Large ribosomal subunit protein eL15z (RPL15A), Arabidopsis thaliana

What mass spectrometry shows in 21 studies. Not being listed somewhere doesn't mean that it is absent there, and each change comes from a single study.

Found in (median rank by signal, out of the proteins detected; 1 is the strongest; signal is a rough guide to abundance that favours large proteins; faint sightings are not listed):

• embryo | #11 of 1900 (1 study)
• root | #190 of 4800 (3 studies, 48 to 740)
• shoot | #250 of 4100 (2 studies, 240 to 270)
• leaf | #560 of 3100 (6 studies, 200 to 1000)
• seedling | #650 of 3500 (6 studies, 300 to 1300)
• seed | #1100 of 7800 (1 study)
• leaf epidermis (Arabidopsis thaliana with Fusarium graminearum) | #960 of 3600 (1 study)
• seedling (Arabidopsis thaliana with Actinacidiphila bryophytorum) | #840 of 2400 (1 study)
• seedling (Arabidopsis thaliana with Actinacidiphila cocklensis) | #990 of 2400 (1 study)
• leaf epidermis | #1300 of 3700 (1 study)

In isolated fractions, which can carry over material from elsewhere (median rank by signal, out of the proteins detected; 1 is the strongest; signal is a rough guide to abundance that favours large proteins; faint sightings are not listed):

• leaf, Golgi apparatus | #210 of 730 (1 study)
• shoot, thylakoids | #550 of 2600 (1 study)

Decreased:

• bpg2 mutant with heterozygous uS10c deletion vs wild type, in 3-day-old Arabidopsis thaliana seedlings: 1.8-fold (n=3)
• nitrogen starvation vs control with nitrogen, in atg7 knockout, in Arabidopsis thaliana plants: 1.5-fold (n=4)